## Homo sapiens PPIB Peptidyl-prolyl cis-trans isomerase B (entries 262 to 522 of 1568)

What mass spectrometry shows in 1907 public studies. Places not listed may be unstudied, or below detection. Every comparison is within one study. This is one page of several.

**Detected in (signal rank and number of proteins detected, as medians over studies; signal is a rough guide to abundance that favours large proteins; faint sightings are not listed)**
• HEK293A cells	rank 93 of 4400 (1 study)
• intestinal organoid monolayers (Homo sapiens with microbial community)	rank 110 of 6300 (1 study)
• HFF-1 cells (Homo sapiens with Monkeypox virus)	rank 78 of 3000 (1 study)
• glioma stem cells	rank 120 of 7000 (3 studies, 67 to 300)
• skin-derived mast cells	rank 91 of 4100 (1 study)
• SW620 cells	rank 100 of 5000 (6 studies, 75 to 130)
• HEL cells	rank 110 of 5500 (1 study)
• oral squamous cell carcinoma	rank 97 of 4600 (1 study)
• MCF10A cells	rank 84 of 3400 (11 studies, middle half 72 to 110)
• H1299 cells	rank 120 of 7300 (3 studies, 120 to 180)
• OKF6/TERT1 cells	rank 93 of 4100 (1 study)
• bone marrow-derived mesenchymal stromal cells	rank 37 of 650 (1 study)
• skin tumor	rank 86 of 3500 (2 studies, 77 to 95)
• RERF-LC-KJ cells	rank 83 of 3300 (1 study)
• MCF7 cells	rank 92 of 4000 (38 studies, middle half 54 to 130)
• pancreatic tumor	rank 100 of 5100 (4 studies, 84 to 400)
• pancreatic tumor epithelium	rank 83 of 3200 (1 study)
• OECM-1 cells	rank 120 of 6700 (1 study)
• myoblasts (Homo sapiens with Zika virus)	rank 85 of 3300 (1 study)
• iPSC-derived neural cells	rank 140 of 8300 (1 study)
• MAST109 cells	rank 140 of 8700 (1 study)
• DLD-1 cells	rank 92 of 3800 (9 studies, middle half 61 to 100)
• lung adenocarcinoma cells	rank 110 of 5600 (3 studies, 36 to 200)
• MRC-5 cells	rank 89 of 3500 (3 studies, 88 to 200)
• lung microvascular endothelial cells	rank 100 of 4600 (1 study)
• Capan-2 cells	rank 74 of 2400 (3 studies, 53 to 79)
• RMG-1 cells	rank 76 of 2500 (1 study)
• OE19 cells	rank 86 of 3200 (1 study)
• induced hepatocytes	rank 120 of 5900 (1 study)
• HT-1080 cells	rank 110 of 5000 (5 studies, 38 to 160)
• BLM cells	rank 130 of 7700 (1 study)
• monocyte-derived macrophages	rank 95 of 3900 (10 studies, middle half 70 to 140)
• ChiPS4 cells	rank 95 of 3900 (1 study)
• AML blasts	rank 120 of 5800 (2 studies, 58 to 180)
• peripheral blood leukocytes	rank 98 of 4100 (1 study)
• THP-1 cells (Homo sapiens with Mycobacterium marinum)	rank 85 of 3100 (1 study)
• HepAD38 cells	rank 100 of 4400 (1 study)
• olfactory mucosa	rank 89 of 3300 (1 study)
• 1411H cells	rank 71 of 2100 (1 study)
• pleura	rank 120 of 5500 (1 study)
• NUGC cells	rank 74 of 2200 (1 study)
• HFFF2 cells (Homo sapiens with Human betaherpesvirus 5)	rank 130 of 6800 (1 study)
• A549 cells	rank 120 of 6200 (31 studies, middle half 96 to 170)
• myoblasts	rank 82 of 2700 (2 studies, 80 to 83)
• MNT-1 cells	rank 120 of 5800 (2 studies, 74 to 170)
• lung tumor	rank 110 of 4700 (5 studies, 65 to 330)
• liver spheroids	rank 96 of 3700 (2 studies, 82 to 110)
• thyroid gland	rank 100 of 4000 (3 studies, 75 to 100)
• WPMY-1 cells	rank 88 of 3100 (1 study)
• iPSC-derived cardiac cells	rank 130 of 6800 (1 study)
• Mono-Mac-6 cells	rank 120 of 6000 (1 study)
• HBEC3-KT cells	rank 110 of 4600 (1 study)
• monocytes (Homo sapiens with Zika virus)	rank 87 of 2800 (1 study)
• pelvis bone marrow	rank 120 of 5500 (1 study)
• induced neurons	rank 130 of 5900 (5 studies, 33 to 310)
• medulloblastoma	rank 140 of 7700 (2 studies, 130 to 160)
• THP-1 macrophages (Homo sapiens with Vaccinia virus)	rank 140 of 7200 (1 study)
• mature monocyte-derived dendritic cells	rank 100 of 3800 (1 study)
• U251 cells	rank 120 of 5400 (3 studies, 56 to 180)
• bone marrow leukemic blasts	rank 78 of 2200 (1 study)
• colon cancer cells	rank 130 of 6100 (1 study)
• Caco-2 cells (Homo sapiens with Severe acute respiratory syndrome coronavirus 2)	rank 120 of 5100 (4 studies, 51 to 240)
• keratinocytes	rank 110 of 4100 (6 studies, 76 to 250)
• HMy2.C1R cells	rank 150 of 7700 (1 study)
• podocytes	rank 87 of 2700 (2 studies, 84 to 90)
• pancreatic ductal adenocarcinoma cells	rank 64 of 1400 (1 study)
• U-87 MG cells	rank 120 of 5200 (4 studies, 84 to 390)
• HFFF-TERT fibroblasts (Homo sapiens with Human betaherpesvirus 5)	rank 140 of 7000 (2 studies, 120 to 160)
• 293T cells	rank 120 of 5400 (2 studies, 97 to 150)
• iPSC-derived midbrain dopaminergic neurons	rank 140 of 6800 (2 studies, 69 to 210)
• SNU-C5 cells (Homo sapiens with Escherichia coli)	rank 160 of 9100 (1 study)
• thoracic aorta	rank 140 of 6800 (1 study)
• iPSC-derived neurons	rank 140 of 6800 (6 studies, 110 to 990)
• SNU-C5 cells	rank 150 of 8000 (1 study)
• IMR-32 cells	rank 97 of 3200 (1 study)
• fibroblasts (Homo sapiens with Murine respirovirus)	rank 150 of 7300 (1 study)
• HPAF-II cells	rank 90 of 2700 (3 studies, 51 to 130)
• SK-N-BE(2) cells	rank 140 of 6600 (2 studies, 35 to 250)
• pancreatic stroma	rank 78 of 2000 (1 study)
• distal colon	rank 69 of 1600 (1 study)
• T-REx-293 cells	rank 150 of 7100 (2 studies, 130 to 160)
• myotubes	rank 88 of 2500 (3 studies, 53 to 89)
• CD4+ T cells	rank 91 of 2700 (5 studies, 57 to 340)
• cerebral organoids	rank 130 of 5400 (9 studies, middle half 100 to 140)
• U1 cells (Homo sapiens with Human immunodeficiency virus 1)	rank 140 of 6400 (1 study)
• dental pulp stem cells	rank 120 of 4400 (1 study)
• bladder cancer cell lines	rank 120 of 4900 (1 study)
• CD34+ hematopoietic stem/progenitor cells	rank 150 of 7000 (1 study)
• breast tumor	rank 100 of 3200 (9 studies, middle half 93 to 180)
• HaCaT cells (Homo sapiens with Human alphaherpesvirus 1)	rank 140 of 5800 (1 study)
• NCI-H929 cells	rank 160 of 8500 (1 study)
• QH cells	rank 110 of 3500 (1 study)
• epidermis of skin equivalent	rank 110 of 3700 (1 study)
• IGROV1 cells	rank 130 of 5200 (1 study)
• SQ20B cells	rank 100 of 3200 (1 study)
• liver	rank 120 of 4700 (21 studies, middle half 93 to 160)
• osteosarcoma cells	rank 150 of 7100 (1 study)
• CFPAC-1 cells	rank 84 of 2200 (2 studies, 63 to 110)
• PC-3 cells	rank 140 of 5800 (10 studies, middle half 99 to 170)
• liver microtissues	rank 66 of 1300 (1 study)
• NT2 cells	rank 140 of 6100 (2 studies, 110 to 180)
• MD55A3 cells	rank 160 of 7700 (1 study)
• medulloblastoma tumor	rank 170 of 8300 (1 study)
• RPTEC/TERT1 cells	rank 110 of 3300 (2 studies, 94 to 120)
• HPNE cells	rank 94 of 2600 (2 studies, 60 to 130)
• cartilage chondrocytes	rank 100 of 3100 (1 study)
• 2102Ep cells	rank 100 of 3200 (1 study)
• KCNR cells	rank 170 of 8700 (1 study)
• SGBS preadipocytes	rank 94 of 2600 (1 study)
• KMS-34 cells	rank 130 of 4700 (1 study)
• cultured adipocytes	rank 140 of 6000 (1 study)
• MIA PaCa-2 cells	rank 130 of 5100 (13 studies, middle half 120 to 250)
• ovarian clear cell carcinoma cells	rank 150 of 6100 (1 study)
• LM3 cells	rank 140 of 5300 (1 study)
• OCI-AML2 cells	rank 140 of 5200 (2 studies, 43 to 230)
• T24 cells	rank 100 of 3000 (3 studies, 62 to 370)
• IMR-90 cells	rank 160 of 7500 (1 study)
• ReN-derived astrocytes	rank 91 of 2300 (1 study)
• monocyte-derived mature dendritic cells (Homo sapiens with Human alphaherpesvirus 1)	rank 120 of 3900 (1 study)
• CHLA-266 cells	rank 99 of 2700 (1 study)
• giant cell tumor of bone cells	rank 160 of 7000 (1 study)
• BEAS-2B cells	rank 95 of 2500 (3 studies, 89 to 170)
• fibroblasts (Homo sapiens with human cytomegalovirus)	rank 150 of 6600 (1 study)
• MEG-01 cells	rank 160 of 7300 (2 studies, 140 to 180)
• SKOV3-IP1 cells	rank 150 of 6300 (1 study)
• 143B cells	rank 130 of 4500 (1 study)
• VM-Cub-1 cells	rank 94 of 2400 (1 study)
• mature monocyte-derived dendritic cells (Homo sapiens with human herpesvirus 1)	rank 120 of 3800 (1 study)
• Huh-7 Lunet cells	rank 100 of 2700 (1 study)
• HK-2 cells (Homo sapiens with Severe acute respiratory syndrome coronavirus 2)	rank 130 of 4300 (1 study)
• UMRC-2 cells	rank 95 of 2400 (1 study)
• Ishikawa cells	rank 140 of 5400 (2 studies, 120 to 160)
• head and neck squamous cell carcinoma tumor	rank 190 of 9200 (1 study)
• monocyte-derived mature dendritic cells	rank 120 of 3900 (1 study)
• umbilical vein endothelial cells	rank 120 of 4100 (6 studies, 47 to 200)
• iPSC-derived myoblasts	rank 150 of 5700 (1 study)
• U-937 cells	rank 140 of 4900 (7 studies, 43 to 200)
• HD-MB03 cells	rank 130 of 4300 (2 studies, 88 to 170)
• adrenal gland	rank 160 of 6300 (3 studies, 120 to 360)
• GP2d cells	rank 160 of 6200 (1 study)
• SW480 cells	rank 160 of 6500 (9 studies, middle half 95 to 190)
• HFFF2 cells	rank 160 of 6700 (1 study)
• mature monocyte-derived dendritic cells (Homo sapiens with human herpesvirus 2)	rank 120 of 3800 (1 study)
• trophectoderm-like cells	rank 180 of 8600 (1 study)
• D283 Med cells	rank 200 of 9600 (1 study)
• mature scar	rank 75 of 1400 (1 study)
• craniopharyngioma	rank 120 of 3600 (1 study)
• peripheral blood leukemia cells	rank 150 of 5600 (3 studies, 130 to 190)
• monocyte-derived mature dendritic cells (Homo sapiens with Human alphaherpesvirus 2)	rank 130 of 3900 (1 study)
• SK-N-BE(2)-C cells	rank 140 of 4700 (1 study)
• H1944 cells	rank 100 of 2700 (1 study)
• HEK293 Flp-In cells	rank 190 of 8400 (1 study)
• DAOY cells	rank 160 of 5900 (2 studies, 130 to 180)
• MCF7 and T47D cells	rank 180 of 7400 (1 study)
• melanoma	rank 180 of 7300 (3 studies, 64 to 290)
• iPSC-derived macrophages	rank 140 of 4500 (4 studies, 120 to 200)
• proximal colon	rank 82 of 1600 (1 study)
• MOLM-13 cells	rank 150 of 4800 (4 studies, 91 to 400)
• hepatocytes	rank 120 of 3500 (7 studies, 62 to 220)
• rectal cancer	rank 130 of 4000 (1 study)
• granulosa cells	rank 130 of 4000 (4 studies, 14 to 320)
• HCT-15 cells	rank 160 of 5900 (2 studies, 35 to 290)
• vertebra bone marrow	rank 160 of 5400 (1 study)
• iPSC-derived microglia	rank 150 of 4800 (4 studies, 42 to 250)
• skin mast cells	rank 120 of 2900 (1 study)
• SNU-423 cells	rank 170 of 6600 (1 study)
• lentoid bodies	rank 200 of 8700 (1 study)
• HCT116 cells	rank 150 of 5100 (34 studies, middle half 120 to 190)
• RKO cells	rank 160 of 5200 (9 studies, middle half 93 to 170)
• intrahepatic cholangiocarcinoma cell lines	rank 110 of 2700 (1 study)
• OVCAR-8 cells	rank 170 of 6000 (3 studies, 110 to 440)
• 1BR3-hTERT cells	rank 190 of 7400 (1 study)
• HPDE cells	rank 110 of 2500 (1 study)
• menstrual blood-derived mesenchymal stem cells	rank 78 of 1300 (1 study)
• ascending colon	rank 100 of 2300 (1 study)
• monocytes	rank 120 of 2900 (4 studies, 70 to 300)
• CD34+ bone marrow cells	rank 140 of 4100 (1 study)
• LUHMES cells	rank 150 of 4700 (2 studies, 120 to 190)
• PLB-985 cells	rank 170 of 5900 (1 study)
• fibroblastic foci	rank 100 of 2000 (2 studies, 72 to 130)
• MDA-MB-231 cells	rank 140 of 4100 (40 studies, middle half 98 to 240)
• PNT1A cells	rank 160 of 5300 (1 study)
• neural progenitor cells	rank 170 of 5700 (5 studies, 53 to 270)
• oocytes	rank 98 of 1900 (1 study)
• cancer cell lines	rank 190 of 6900 (2 studies, 150 to 220)
• Flp-In 293 cells	rank 200 of 7700 (1 study)
• honeycomb cyst airway	rank 130 of 3500 (1 study)
• MRC-5 cells (Homo sapiens with Simian adenovirus Y25 with Severe acute respiratory syndrome coronavirus 2)	rank 170 of 5900 (1 study)
• enteroids	rank 180 of 6300 (1 study)
• ACH-3P cells	rank 120 of 2600 (1 study)
• brown adipocytes	rank 130 of 3100 (1 study)
• MKL-1 cells (Homo sapiens with Merkel cell polyomavirus)	rank 140 of 3900 (1 study)
• ES-2 cells	rank 160 of 4800 (1 study)
• HCC38 cells	rank 71 of 960 (1 study)
• A549 cells (Homo sapiens with Severe acute respiratory syndrome coronavirus 2)	rank 150 of 4100 (4 studies, 130 to 200)
• NB4 cells	rank 160 of 4900 (2 studies, 120 to 210)
• GAMG cells	rank 190 of 7000 (2 studies, 140 to 250)
• NT2-D1 cells	rank 160 of 4800 (1 study)
• LN-229 cells	rank 100 of 2000 (2 studies, 35 to 170)
• ileum	rank 140 of 3500 (1 study)
• pancreatic cancer cell lines	rank 140 of 3500 (1 study)
• nasal mucosa	rank 120 of 2400 (2 studies, 91 to 140)
• JHOC-5 cells	rank 190 of 6900 (2 studies, 150 to 240)
• skin organoid epidermis	rank 200 of 7100 (1 study)
• skeletal muscle myotubes	rank 140 of 3400 (2 studies, 43 to 230)
• CD8+ CAR-T cells	rank 190 of 6400 (1 study)
• LX-2 cells	rank 200 of 7300 (2 studies, 150 to 250)
• Purkinje cells	rank 140 of 3400 (1 study)
• MDA-MB-436 cells	rank 96 of 1600 (1 study)
• prostate tumor xenograft	rank 92 of 1500 (1 study)
• PANC-1 cells	rank 150 of 3800 (10 studies, middle half 100 to 180)
• colon	rank 140 of 3500 (10 studies, middle half 94 to 180)
• Burkitt lymphoma tumor	rank 170 of 4900 (1 study)
• SK-OV-3 cells	rank 140 of 3400 (6 studies, 66 to 240)
• synovial fibroblasts	rank 110 of 2200 (3 studies, 27 to 180)
• aortic smooth muscle cells	rank 170 of 5300 (1 study)
• A431/CCKBR cells	rank 140 of 3500 (1 study)
• SeAx cells	rank 140 of 3500 (1 study)
• iPSC-derived cardiomyocyte differentiation culture	rank 160 of 4400 (1 study)
• H1792 cells	rank 130 of 2900 (1 study)
• pancreatic tumor stroma	rank 100 of 1900 (1 study)
• Ewing sarcoma cells	rank 210 of 7300 (1 study)
• differentiated SH-SY5Y cells	rank 88 of 1300 (1 study)
• TEX cells	rank 200 of 6800 (1 study)
• AC16 cells (Homo sapiens with Severe acute respiratory syndrome coronavirus 2)	rank 160 of 4400 (1 study)
• iPSC-derived cardiomyocytes	rank 170 of 4600 (8 studies, middle half 150 to 210)
• T2 cells	rank 170 of 4700 (1 study)
• colon mucosa	rank 150 of 3700 (4 studies, 130 to 340)
• Hs 766T cells	rank 120 of 2400 (2 studies, 80 to 160)
• semen	rank 66 of 720 (1 study)
• NCI-H1975 cells	rank 180 of 5500 (2 studies, 140 to 230)
• luminal progenitor cells	rank 190 of 5800 (1 study)
• brain organoids (Homo sapiens with Oropouche virus)	rank 180 of 5200 (1 study)
• hepatocyte spheroids	rank 140 of 3200 (3 studies, 130 to 220)
• SD-1 cells	rank 190 of 5700 (1 study)
• WM-266-4 cells	rank 120 of 2500 (1 study)
• amnion	rank 120 of 2100 (1 study)
• MEL202 R625G-DEG cells	rank 220 of 7900 (1 study)
• HepaRG cells	rank 120 of 2200 (3 studies, 91 to 130)
• induced pluripotent stem cells	rank 210 of 7000 (20 studies, middle half 140 to 380)
• brainstem organoids	rank 140 of 3000 (1 study)
• A549 cells (Homo sapiens with Influenza B virus)	rank 180 of 5300 (1 study)
• HSMM-C3 cells	rank 160 of 4100 (1 study)
• iPSC-derived neural stem cells (Homo sapiens with Zika virus)	rank 98 of 1500 (1 study)
• H441 cells	rank 220 of 7600 (3 studies, 140 to 260)
• colon goblet cells	rank 210 of 6800 (1 study)
• HGEK-16 gingival keratinocytes (Homo sapiens with Aggregatibacter actinomycetemcomitans)	rank 150 of 3300 (1 study)
• PL-21 cells	rank 200 of 5700 (1 study)
• glioblastoma	rank 150 of 3400 (8 studies, middle half 100 to 180)
• nasal epithelium ALI culture (Homo sapiens with Severe acute respiratory syndrome coronavirus 2)	rank 170 of 4300 (1 study)
• blood platelets	rank 110 of 1900 (3 studies, 59 to 130)
• platelets	rank 140 of 3100 (7 studies, 62 to 450)
• ventricular zone	rank 130 of 2600 (1 study)
• monocyte-derived dendritic cells	rank 120 of 2100 (1 study)
• jejunal enteroids	rank 210 of 6700 (1 study)
• hCMEC/D3 cells	rank 190 of 5500 (2 studies, 130 to 250)
• HGEK-16 gingival keratinocytes	rank 150 of 3100 (1 study)
• NCI-H838 cells	rank 150 of 3100 (1 study)
• KARPAS-45 cells	rank 150 of 3400 (1 study)
• cervical squamous cell carcinoma cells	rank 210 of 6300 (1 study)
• HGEK-16 gingival keratinocytes (Homo sapiens with Aggregatibacter aphrophilus)	rank 150 of 3300 (1 study)